# ALKBH6 Probable RNA/DNA demethylase ALKBH6, Homo sapiens

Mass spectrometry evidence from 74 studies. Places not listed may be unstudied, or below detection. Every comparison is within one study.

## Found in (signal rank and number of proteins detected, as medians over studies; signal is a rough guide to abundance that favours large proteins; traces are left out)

- embryoid bodies | no. 2300 of 4700 (1 study)
- MDA-MB-231-LM2 cells | no. 3200 of 5600 (1 study)
- K562 cells | no. 3800 of 7000 (5 studies, 1800 to 4400)
- NCI-H2030 cells | no. 4400 of 7900 (1 study)
- SK-BR-3 cells | no. 3700 of 5600 (1 study)
- 22Rv1 cells | no. 4100 of 6700 (3 studies, 3400 to 4400)
- A2780 cells | no. 4400 of 7600 (2 studies, 3900 to 4800)
- HepG2 cells | no. 4600 of 8200 (7 studies, 2100 to 5700)
- A-498 cells | no. 4400 of 7400 (1 study)
- SW480 cells | no. 4700 of 8500 (1 study)
- liver spheroids | no. 4000 of 5900 (1 study)
- A549 cells (Homo sapiens with Influenza A virus) | no. 4800 of 8600 (1 study)
- HEK293T cells | no. 4800 of 8100 (7 studies, 1600 to 6400)
- SK-MEL-28 cells | no. 5600 of 11000 (1 study)
- iPSC-derived neurons | no. 4900 of 8200 (2 studies, 4600 to 5200)
- aortic endothelial cells | no. 5000 of 8600 (1 study)
- lung endothelial cells | no. 5100 of 8500 (1 study)
- HEK293 cells | no. 4900 of 7600 (6 studies, 3600 to 6600)
- MDA-MB-468 cells | no. 5100 of 8200 (2 studies, 3300 to 6800)
- cancer cell lines | no. 4800 of 7300 (1 study)
- liver endothelial cells | no. 5200 of 8400 (1 study)
- A549 cells | no. 5300 of 8700 (4 studies, 2800 to 6400)
- HUVEC | no. 5200 of 8500 (1 study)
- HCT116 cells | no. 5300 of 8700 (3 studies, 4000 to 6600)
- induced pluripotent stem cells | no. 5000 of 7800 (2 studies, 4800 to 5200)
- HT-29 cells | no. 5500 of 9400 (2 studies, 5400 to 5700)
- Flp-In 293 cells | no. 5000 of 7700 (1 study)
- kidney endothelial cells | no. 5300 of 8500 (1 study)
- SEM cells | no. 5200 of 8100 (1 study)
- QBI-293 cells | no. 4900 of 7000 (1 study)
- fibroblasts (Homo sapiens with Murine respirovirus) | no. 5000 of 7300 (1 study)
- PANC-1 cells | no. 5400 of 8600 (1 study)
- fibroblasts | no. 5000 of 7300 (1 study)
- melanoma cells | no. 5100 of 7400 (1 study)
- cardiac endothelial cells | no. 5400 of 8400 (1 study)
- prostate cancer cells | no. 5800 of 9600 (1 study)
- lung | no. 5700 of 8800 (1 study)
- blood outgrowth endothelial cells | no. 5500 of 8300 (1 study)
- U2OS cells | no. 5900 of 9300 (2 studies, 5500 to 6300)
- T-REx-293 cells | no. 5800 of 8900 (1 study)
- RC-K8 cells | no. 5400 of 7800 (1 study)
- brain endothelial cells | no. 5700 of 8500 (1 study)
- MM.1S cells | no. 5800 of 8300 (1 study)
- lymphoma cell lines | no. 6200 of 9100 (1 study)
- Huh7 cells | no. 6700 of 9800 (3 studies, 5500 to 6800)
- iPSC-derived cardiomyocytes | no. 7100 of 11000 (1 study)
- 1321N1 cells | no. 7200 of 11000 (1 study)
- LS180 cells | no. 7500 of 11000 (1 study)

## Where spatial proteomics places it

- cytosol | HEK293 cells

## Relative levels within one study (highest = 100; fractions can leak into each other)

- MDA-MB-468 cells 100, HCC1599 cells 98, MDA-MB-453 cells 76, HCC1937 cells 70, down to BT-549 cells 45

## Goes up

- 22Rv1 prostate cancer cells vs benign RWPE-1 cells, both in MEM — human 22Rv1 prostate cancer cells vs human RWPE-1 benign prostate epithelial cells — 1.6x (n=3)
- covalent PIN1 inhibitor CL41 vs DMSO — cultured human cells — 1.4x (n=2)
- MG132 vs DMSO in complete medium — human HEK293T cells — 1.9x (n=4)
- day 12 vs day 0 of neuronal differentiation — H9 human embryonic stem cells differentiating into induced neurons by NGN2 induction — 1.5x (n=2)
- passage 0 vs day 17 of differentiation — human induced pluripotent stem cells differentiated into keratinocytes in culture — 2.4x (n=5)
- LNCaP prostate cancer cells vs benign RWPE-1 cells, both in MEM — human LNCaP prostate cancer cells vs human RWPE-1 benign prostate epithelial cells — 2.2x (n=3)
- 10 nM R1881 vs ethanol vehicle — human LNCaP cells grown in charcoal-stripped serum medium — 2.3x (n=3)
- TGF-β1 (10 days) vs untreated — human MCF10A cells — 1.4x (n=2)
- 100 nM carfilzomib (4 h) vs DMSO — human OPM2 multiple myeloma cells — 1.5x (n=3)
- 3 nM carfilzomib (16 h) vs DMSO — human OPM2 multiple myeloma cells — 1.8x (n=3)
- palbociclib alone (enlarged) vs palbociclib plus Torin1 for 6 days — human RPE1 cells arrested in G1 with palbociclib — 1.5x (n=3)

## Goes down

- embryoid body differentiation vs undifferentiated stem cells — embryoid bodies differentiated from human H9 embryonic stem cells vs human H9 embryonic stem cells — 1.3x (n=3)
- BI03058451 (1 µM, 24 h) vs DMSO — human HEK293 cells — 1.4x (n=3)
- cycloheximide (100 µg/ml, 24 h) vs DMSO — human HEK293 cells — 1.3x (n=3)
- CC-885 (1 µM, 24 h) vs DMSO — human HEK293 cells — 1.3x (n=3)
- hypoxia (1% O2, 1 week) vs normoxia (21% O2) — human HEK293 wild-type cells — 2.2x (n=3)
- DMAC1 knockout vs wild type — human HEK293T cells — quantified only in wild type (n=3)
- day 14 of neuronal induction vs undifferentiated iPSCs — human iPSC-derived cells carrying doxycycline-inducible NGN2, cultured feeder-free — 1.8x (n=3)
- day 7 of neuronal differentiation vs undifferentiated iPSCs — human KOLF2.1J iPSCs differentiated into neurons in culture — 1.8x (n=5)
- day 14 of neuronal differentiation vs undifferentiated iPSCs — human KOLF2.1J iPSCs differentiated into neurons in culture — 2.2x (n=5)
- day 21 of neuronal differentiation vs undifferentiated iPSCs — human KOLF2.1J iPSCs differentiated into neurons in culture — 1.5x (n=5)
- day 28 of neuronal differentiation vs undifferentiated iPSCs — human KOLF2.1J iPSCs differentiated into neurons in culture — 2.3x (n=5)
- compound T (48 h) vs DMSO — human NCI-H660 cells — 1.6x (n=3)
- DOT1L inhibitor plus EZH2 inhibitor vs DMSO — human OCI-Ly8 diffuse large B cell lymphoma cells — 1.5x (n=4)
- temozolomide for 6 days vs untreated — human U251 glioblastoma cells under continuous temozolomide treatment — 3.6x (n=5)

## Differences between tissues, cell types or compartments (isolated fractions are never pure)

- HepG2 cells vs PH5CH hepatocytes — Homo sapiens — 4.1x higher (n=3)